PF3D7_1371900 – Uncharacterized protein, Plasmodium falciparum

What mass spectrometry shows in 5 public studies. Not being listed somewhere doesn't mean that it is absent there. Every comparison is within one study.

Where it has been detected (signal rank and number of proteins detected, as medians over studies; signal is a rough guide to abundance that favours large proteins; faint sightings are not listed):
• cultured cells (Plasmodium falciparum with Homo sapiens) — no. 480 of 2500 (1 study)
• cultured cells — no. 1100 of 3500 (1 study)
• asexual blood stage (Plasmodium falciparum with Homo sapiens) — no. 1800 of 5900 (1 study)
• gametocytes — no. 2700 of 4300 (1 study)

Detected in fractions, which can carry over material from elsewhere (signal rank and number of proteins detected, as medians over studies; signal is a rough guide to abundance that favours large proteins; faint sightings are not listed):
• gametocytes, 25-35% sucrose fraction — no. 370 of 1600 (1 study)

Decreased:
• Plasmodium falciparum IGP2 gametocytes in cultured human red blood cells | DPL deletion vs wild type, day 6 | 2.2× (n=4)